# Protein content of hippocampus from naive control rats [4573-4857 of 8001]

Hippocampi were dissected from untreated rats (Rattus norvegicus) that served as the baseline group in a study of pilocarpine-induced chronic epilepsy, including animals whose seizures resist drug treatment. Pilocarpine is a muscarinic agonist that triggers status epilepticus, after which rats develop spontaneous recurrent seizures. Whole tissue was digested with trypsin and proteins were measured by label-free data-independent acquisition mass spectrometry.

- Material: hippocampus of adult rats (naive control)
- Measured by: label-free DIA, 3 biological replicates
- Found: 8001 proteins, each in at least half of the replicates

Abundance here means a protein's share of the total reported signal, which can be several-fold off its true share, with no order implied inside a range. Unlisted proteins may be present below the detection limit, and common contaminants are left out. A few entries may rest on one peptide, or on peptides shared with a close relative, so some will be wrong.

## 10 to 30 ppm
gene	accession	name
Aamdc	A0A8I6AGT5	Mth938 domain-containing protein
Aars2	D3ZX08	Alanine--tRNA ligase, mitochondrial
Aass	A2VCW9	Alpha-aminoadipic semialdehyde synthase, mitochondrial
Abcb1	P43245	ATP-dependent translocase ABCB1
Abcb10	A0A8I6ATQ1	ATP-binding cassette sub-family B member 10, mitochondrial
Adar	P55266	Double-stranded RNA-specific adenosine deaminase
Akap10	A0A8I5ZY40	A-kinase anchoring protein 10
Akap9	A0A0G2K548	A-kinase anchoring protein 9
Alg3	A6JSA4	Dol-P-Man:Man(5)GlcNAc(2)-PP-Dol alpha-1,3-mannosyltransferase
Alg9	A0A8I5Y6Z5	Mannosyltransferase
Anapc2	B2RYJ1	Anaphase-promoting complex subunit 2
Ankrd27	A0A0G2JVS9	Ankyrin repeat domain-containing protein 27
Arhgef11	Q9ES67	Rho guanine nucleotide exchange factor 11
Arhgef18	A0A8I5ZLL3	Rho/Rac guanine nucleotide exchange factor 18
Ascc3	F1LPQ2	Activating signal cointegrator 1 complex subunit 3
Atg5	Q3MQ06	Autophagy protein 5
Baalc	Q920K5	Brain and acute leukemia cytoplasmic protein
Bckdk	Q00972	Branched-chain alpha-ketoacid dehydrogenase kinase
Bcl7a	A0A0G2K1R2	B-cell CLL/lymphoma 7 protein family member A
Bgn	P47853	Biglycan
Bid	Q9JLT6	BH3-interacting domain death agonist
Bloc1s1	D3ZKU7	Biogenesis of lysosome-related organelles complex 1 subunit 1
Borcs5	B1H257	BLOC-1-related complex subunit 5
Borcs6	Q66H43	BLOC-1-related complex subunit 6
C1qa	P31720	Complement C1q subcomponent subunit A
C9orf72	Q66HC3	Guanine nucleotide exchange factor C9orf72 homolog
Cacnb2	Q8VGC3	Voltage-dependent L-type calcium channel subunit beta-2
Cars	B2RYA5	Cysteine--tRNA ligase, cytoplasmic
Cav2	Q2IBC5	Caveolin-2
Cdh5	A6JXX3	Cadherin-5
Celf3	A0A8I6AGJ7	CUGBP Elav-like family member 3
Ces2j	D3ZP14	Carboxylic ester hydrolase
Chd3	A0A8I6AF31	Chromodomain helicase DNA binding protein 3
Ciao3	Q5BK18	Cytosolic iron-sulfur assembly component 3
Ckm	P00564	Creatine kinase M-type
Clcn6	A6IU39	Chloride channel protein
Cntnap4	A6IZC7	Contactin associated protein 4 (Predicted)
Cog4	A0A8I6A3P8	Conserved oligomeric Golgi complex subunit 4
Commd1	A6JQ61	
Cox14	Q5XFV8	Cytochrome c oxidase assembly protein COX14
Cpeb2	D3ZHK8	Cytoplasmic polyadenylation element binding protein 2
Cpne9	Q5BJS7	Copine-9
Cpsf7	Q5XI29	Cleavage and polyadenylation specificity factor subunit 7
Cth	P18757	Cystathionine gamma-lyase
Ctss	A0A8I6AES4	Cathepsin S
Ctsz	Q9R1T3	Cathepsin Z
Dcc	Q63155	Netrin receptor DCC
Dgkd	F1M5T2	Diacylglycerol kinase
Dhx36	D4A2Z8	ATP-dependent DNA/RNA helicase DHX36
Dkc1	P40615	H/ACA ribonucleoprotein complex subunit DKC1
Dnajc10	Q498R3	DnaJ homolog subfamily C member 10
Dnajc30	A6J0F1	DnaJ homolog subfamily C member 30, mitochondrial
Dpp9	A0A8I6G9M9	dipeptidyl-peptidase IV
Drg1	Q5I0F0	Developmentally-regulated GTP-binding protein 1
Dstyk	Q6XUX2	Dual serine/threonine and tyrosine protein kinase
Dzank1	D4A039	Double zinc ribbon and ankyrin repeat-containing protein 1
Efnb3	A6HFR3	Ephrin-B3
Eif2b1	Q64270	Translation initiation factor eIF2B subunit alpha
Eif2b2	Q62818	Translation initiation factor eIF2B subunit beta
Eif2b4	Q63186	Translation initiation factor eIF2B subunit delta
Elfn1	A6K1T6	RCG42720, isoform CRA_a
Elp5	B0BMU7	Elongator complex protein 5
Emc3	Q5U2V8	ER membrane protein complex subunit 3
Ergic2	A0A0G2JYN4	Endoplasmic reticulum-Golgi intermediate compartment protein
Fam177a1	A0A8I5Y661	Family with sequence similarity 177, member A1
Fgb	P14480	Fibrinogen beta chain
Fgfr3	A0A0G2K210	Fibroblast growth factor receptor
Fhip2a	A0A8I5ZMI3	FHF complex subunit HOOK interacting protein 2A
Foxk1	D3ZU55	Forkhead box protein K1
Fpgt	A0A0G2K0C0	Fucose-1-phosphate guanylyltransferase
Fto	Q2A121	Alpha-ketoglutarate-dependent dioxygenase FTO
Fyttd1	Q7TQ84	UAP56-interacting factor
Fzd2	Q08464	Frizzled-2
G4	Q6MG51	Uncharacterized protein C6orf47 homolog
G6pc1	A0A8I5ZP59	Proteasome activator complex subunit 3
Galk2	Q5XIG6	N-acetylgalactosamine kinase
Gdpgp1	A0A8I5Y6P3	GDP-D-glucose phosphorylase 1
Gemin2	Q9QZP1	Gem-associated protein 2
Gfm2	Q5BJP6	Ribosome-releasing factor 2, mitochondrial
Gigyf2	A0A8I5ZS67	GRB10 interacting GYF protein 2
Gjc3	F1LPT0	Gap junction protein
Glb1	A0A8I6G4Z3	Beta-galactosidase
Golm2	D3ZW58	Protein GOLM2
Gon4l	Q535K8	GON-4-like protein
Gpr107	D3ZWZ9	Protein GPR107
Gprin3	A0A8I6A8S7	GPRIN family member 3
Gramd1a	Q3KR56	Protein Aster-A
Grik3	A0A8I6GHG4	Glutamate receptor
Grm4	P31423	Metabotropic glutamate receptor 4
Gsg1l	D3ZK93	Germ cell-specific gene 1-like protein
Gskip	Q5PPI3	GSK3B-interacting protein
Hap1	P54256	Huntingtin-associated protein 1
Hddc3	A6JCA5	Guanosine-3',5'-bis(diphosphate) 3'-pyrophosphohydrolase MESH1
Hint1l2	A0A8I5ZQ74	Histidine triad nucleotide binding protein 1 like 2
Hmgb2	P52925	High mobility group protein B2
Hp	P06866	Haptoglobin
Igsf1	Q925N6	Immunoglobulin superfamily member 1
Igsf9b	D3ZB51	Protein turtle homolog B
Insr	P15127	Insulin receptor
Ipo11	Q562A4	Ipo11 protein
Irf2bp2	A0A8I5ZR43	Interferon regulatory factor 2 binding protein 2
Irf2bpl	Q5EIC4	Probable E3 ubiquitin-protein ligase IRF2BPL
Itpr3	Q63269	Inositol 1,4,5-trisphosphate-gated calcium channel ITPR3
Kcnc2	P22462	Voltage-gated potassium channel KCNC2
Kcnc4	Q63734	Voltage-gated potassium channel KCNC4
Kcnip3	Q9JM47	Calsenilin
Khdrbs2	Q920F3	KH domain-containing, RNA-binding, signal transduction-associated protein 2
Khk	Q02974	Ketohexokinase
Kiaa0319l	A0A8I6APE1	KIAA0319 like
Kif13b	Q70AM4	Kinesin 13B
Kif5a	Q6QLM7	Kinesin heavy chain isoform 5A
Klhdc7a	A6ITN4	RCG31274
Kng1	P08934	Kininogen-1
Kptn	B2RYG4	Kaptin (Actin binding protein) (Predicted), isoform CRA_a
Ksr1	A0A8I5ZQW6	Kinase suppressor of ras 1
Lama1	E3W9F8	Laminin subunit alpha-2
Lbhd2	A6KBQ6	Similar to novel protein (Predicted)
Lpcat3	Q5FVN0	Lysophospholipid acyltransferase 5
Lpin2	A0A0G2JY62	phosphatidate phosphatase
Lratd1	B2RYB4	Fam84a protein
Lrfn1	P0C7J6	Leucine-rich repeat and fibronectin type III domain-containing protein 1
Lrrc14	Q569B5	Leucine-rich repeat-containing protein 14
Lrrc4	Q45R42	Leucine-rich repeat-containing protein 4
Lrrfip2	Q4V7E8	Leucine-rich repeat flightless-interacting protein 2
Lyrm1	B2RYU8	LYR motif-containing protein 1
Lyrm9	B2RZD7	LYR motif-containing protein 9
Macrod2	A0A8I5ZYG2	Mono-ADP ribosylhydrolase 2
Man1a2	A0A8I6ANZ7	alpha-1,2-Mannosidase
Map1	P01048	T-kininogen 1
Marchf6	A0A8I5ZPM5	RING-type E3 ubiquitin transferase
Matn4	A0A8I6G9C5	Matrilin-4
Mef2a	Q2MJT0	Myocyte-specific enhancer factor 2A
Mfap1al1	A0A8I5ZMN0	Microfibrillar-associated protein 1A like 1
Mib2	Q68LP1	E3 ubiquitin-protein ligase MIB2
Minpp1	O35217	Multiple inositol polyphosphate phosphatase 1
Mipep	Q01992	Mitochondrial intermediate peptidase
Mmaa	A6IYI5	Methylmalonic aciduria (Cobalamin deficiency) cblA type (Predicted), isoform CRA_a
Morn4	Q5BJS9	MORN repeat-containing protein 4
Mrpl11	A0A0G2JYU2	Large ribosomal subunit protein uL11m
Mrpl13	F7FDQ1	Large ribosomal subunit protein uL13m
Mrpl15	A0A8I6A254	Large ribosomal subunit protein uL15m
Mrpl18	A0A8I5Y0J7	Large ribosomal subunit protein uL18m
Mrpl19	A6IAH2	Large ribosomal subunit protein bL19m
Mrpl28	A6HD89	Large ribosomal subunit protein bL28m
Mrpl39	A6JL56	Large ribosomal subunit protein mL39
Mrpl42	P0C2B9	Large ribosomal subunit protein mL42
Mrpl46	Q5RK00	Large ribosomal subunit protein mL46
Mrps14	A0A8I6AAC9	28S ribosomal protein S14, mitochondrial
Mrps2	A6JTN4	Small ribosomal subunit protein uS2m
Mrps25	Q4QR80	Small ribosomal subunit protein mS25
Mt-co3	P05505	Cytochrome c oxidase subunit 3
Mtus2	A0A0G2K4U7	
Mybbp1a	O35821	Myb-binding protein 1A
Mycbp2	A0A1W2Q616	E3 ubiquitin-protein ligase MYCBP2
Naaa	Q5KTC7	N-acylethanolamine-hydrolyzing acid amidase
Nacad	A0A8I5ZMB0	NAC alpha domain containing
Nars2	A0A8I6A485	asparagine--tRNA ligase
Nasp	Q66HD3	Nuclear autoantigenic sperm protein
Nbdy	A6KL49	RCG38952, isoform CRA_a
Ncbp2	B1WC40	Nuclear cap-binding protein subunit 2
Ncbp2as2	A0A8I5ZKK5	NCBP2 antisense 2 (head to head)
Ndufaf6	D3ZN43	NADH dehydrogenase (ubiquinone) complex I, assembly factor 6
Neto2	C6K2K4	Neuropilin and tolloid-like protein 2
Ngly1	Q5XI55	Peptide-N(4)-(N-acetyl-beta-glucosaminyl)asparagine amidase
Nkrf	A0A0U1RRZ3	NF-kappa-B-repressing factor
Noct	Q9ET55	Nocturnin
Npat	A0A0G2K6Y8	Nuclear protein, co-activator of histone transcription
Nt5c1a	A6IS21	5'-nucleotidase, cytosolic IA (Predicted)
Nudt15	A6HTQ8	Nucleotide triphosphate diphosphatase NUDT15
Nup160	A0A8I5ZXX5	Nucleoporin 160
Nup205	A0A8I5ZJ67	Nucleoporin 205
Nup43	B0BNB5	LOC683983 protein
Nup58	P70581	Nucleoporin p58/p45
Nup98	P49793	Nuclear pore complex protein Nup98-Nup96
Osbpl10	F1LWM8	Oxysterol-binding protein
Osbpl9	A0A8I5ZT38	Oxysterol-binding protein
Oxld1	A6HLD1	RCG35586
P4ha1	P54001	Prolyl 4-hydroxylase subunit alpha-1
P4htm	A6I372	Transmembrane prolyl 4-hydroxylase
Pacsin3	A0A0G2JXX4	Protein kinase C and casein kinase substrate in neurons 3
Pak6	A6HPB6	non-specific serine/threonine protein kinase
Palld	A0A8I5ZQM3	Palladin, cytoskeletal associated protein
Parl	Q3B8P0	Presenilin-associated rhomboid-like protein, mitochondrial
Pcmtd1	A6JFH4	Protein-L-isoaspartate O-methyltransferase domain-containing protein 1
Pcsk1	P28840	Neuroendocrine convertase 1
Pde12	Q6AXQ5	2',5'-phosphodiesterase 12
Pex3	Q9JJK4	Peroxisomal biogenesis factor 3
Phactr3	Q6RFY2	Phosphatase and actin regulator 3
Phka2	A0A8I5ZLG9	Phosphorylase b kinase regulatory subunit
Phlpp1	Q9WTR8	PH domain leucine-rich repeat protein phosphatase 1
Phospho1	A0A8I6A6B0	Phosphoethanolamine/phosphocholine phosphatase
Pigk	A0A8I5Y6Z7	GPI-anchor transamidase
Pigt	A6JX95	Phosphatidylinositol glycan, class T (Predicted), isoform CRA_b
Pofut1	Q6EV70	GDP-fucose protein O-fucosyltransferase 1
Polr2m	Q91XQ4	DNA-directed RNA polymerase II subunit GRINL1A
Ppp1r11	Q6MFY6	E3 ubiquitin-protein ligase PPP1R11
Ppp1r12b	A0A8I6A6B6	Protein phosphatase 1 regulatory subunit
Ppp1r16a	A6HSC4	Protein phosphatase 1 regulatory subunit 16A
Ppp1r16b	D4AA72	Protein phosphatase 1 regulatory inhibitor subunit 16B
Prrc2b	D3ZZ51	Proline-rich coiled-coil 2B
Psmg2	A0A8I5ZQU8	
Ptk7	A0A8I6AKN3	Inactive tyrosine-protein kinase 7
Ptprn	Q63259	Receptor-type tyrosine-protein phosphatase-like N
Pygl	P09811	Glycogen phosphorylase, liver form
Rab28	P51158	Ras-related protein Rab-28
Rabep2	Q62835	Rab GTPase-binding effector protein 2
Ranbp6	A6I0X4	Ran-binding protein 6
Rapgef6	A0A8I5YCN5	Rap guanine nucleotide exchange factor 6
Rbm10	P70501	RNA-binding protein 10
Rbm26	D3ZRG7	RNA-binding protein 26
Rcan2	Q8CH27	Calcipressin-2
Rdh13	A6KNL3	NADP-retinol dehydrogenase
Retreg1	Q5FVM3	Reticulophagy regulator 1
RGD1311907_predicted	A6K7J1	Selenoprotein O
RGD1561500_predicted	A6KCS8	Uncharacterized protein RGD1561500_predicted
Rgs20	A0A8I6GBE3	Regulator of G-protein signaling 20
Rhof	A6J167	RCG21806
Rnf11	A6JYY8	
Rnf181	Q6AXU4	E3 ubiquitin-protein ligase RNF181
Rnf185	Q568Y3	E3 ubiquitin-protein ligase RNF185
Rnf31	A6KH19	RBR-type E3 ubiquitin transferase
Rps6kc1	A0A0G2KB60	Ribosomal protein S6 kinase delta-1
S1pr5	Q9JKM5	Sphingosine 1-phosphate receptor 5
Scfd2	Q5U2R9	Sec1 family domain containing 2
Scn3a	P08104	Sodium channel protein type 3 subunit alpha
Scrib	A6HS53	Protein scribble homolog
Setbp1	A6KMY5	SET binding protein 1 (Predicted)
Sgpl1	Q8CHN6	Sphingosine-1-phosphate lyase 1
Slc13a5	Q8CJ44	Na(+)/citrate cotransporter
Slc25a26	A0A8I6AAR8	Mitochondrial S-adenosylmethionine carrier protein
Slc33a1	Q6AYY8	Acetyl-coenzyme A transporter 1
Slc39a7	Q6MGB4	Zinc transporter SLC39A7
Slc6a2	A6KD51	Transporter
Slitrk5	A6HUD7	RCG37061
Smarce1	Q56A18	SWI/SNF-related matrix-associated actin-dependent regulator of chromatin subfamily E member 1
Smim43	A0A8I6ADI3	
Snapin	P60192	SNARE-associated protein Snapin
Snx16	P57769	Sorting nexin-16
Sorcs1	A0A8I5ZLQ5	VPS10 domain-containing receptor SorCS1
Spock1	F1M6V6	Sparc/osteonectin, cwcv and kazal like domains proteoglycan 1
Srp14	B2RYW7	Signal recognition particle 14 kDa protein
Srpk1	A0A0U1RRU0	SRSF protein kinase 1
Strada	A6HK11	STE20-related kinase adapter protein alpha
Stx17	Q9Z158	Syntaxin-17
Sun2	A0A8I6A6J5	Sad1 and UNC84 domain containing 2
Swap70	A6I811	Switch-associated protein 70
Tab3	A0A8I6ABN5	TGF-beta activated kinase 1 (MAP3K7) binding protein 3
Tbc1d22b	A0A8I5ZVI8	Uncharacterized protein LOC502414
Tbl1xr1	A6IHE1	F-box-like/WD repeat-containing protein TBL1XR1
Tcf25	A0A8I6AR72	Transcription factor 25
Tex10	A6KJF4	Testis expressed gene 10 (Predicted)
Thbs1	A0A0G2JV24	Thrombospondin-1
Thnsl2	Q5M7T9	Threonine synthase-like 2
Tlcd4	A6HVD5	
Tmcc1	A0A8I6ABR1	Transmembrane and coiled-coil domain family 1
Tmem201	A6IUC1	RCG30892
Tmem209	Q68FR5	Transmembrane protein 209
Tmem230	Q5BJP5	Transmembrane protein 230
Tmem245	D3ZXD8	Transmembrane protein 245
Tmem87a	A0A8I6ACY3	Transmembrane protein 87A
Tmem87b	A6HQ39	Uncharacterized protein RGD1307907_predicted
Tmf1	A0A0G2JZ48	TATA element modulatory factor 1
Tnfaip8l3	A6J4K3	Tumor necrosis factor, alpha-induced protein 8-like 3 (Predicted)
Tnrc18	A0A8I6A586	Trinucleotide repeat-containing gene 18 protein
Trim26	P62603	Tripartite motif-containing protein 26
Trmt11	Q7TNK6	tRNA (guanine(10)-N(2))-methyltransferase TRMT11
Ttc33	A6KGE1	Similar to osmosis responsive factor (Predicted), isoform CRA_a
Ube2f	Q5U203	NEDD8-conjugating enzyme UBE2F
Unc45a	Q32PZ3	Protein unc-45 homolog A
Unc5c	Q761X5	Netrin receptor UNC5C
Uqcc6	A6IFJ5	RCG48681, isoform CRA_b
Use1	A0A8I6A1D9	Vesicle transport protein USE1
Vasp	A6J8L5	Vasodilator-stimulated phosphoprotein
Washc3	A0A8I6ATX8	WASH complex subunit 3
Wdr41	B2RYI7	WD repeat-containing protein 41
Wdtc1	A0A8I5ZUM7	WD and tetratricopeptide repeats protein 1
Wwc1	F1M6U0	WW and C2 domain containing 1
Xxylt1	D4ADL7	Xyloside xylosyltransferase 1
Yme1l1	Q925S8	ATP-dependent zinc metalloprotease YME1L1
Ythdf3	A0A8I6ACC2	YTH domain-containing family protein
Zfand2b	Q4KLG9	AN1-type zinc finger protein 2B
Zfpl1	A6HZD4	Zinc finger protein-like 1
Zmat2	A0A8I6AB48	Zinc finger, matrin type 2
Zmym3	A0A8I5ZTK6	Zinc finger MYM-type containing 3
Zng1	Q99MB4	Zinc-regulated GTPase metalloprotein activator 1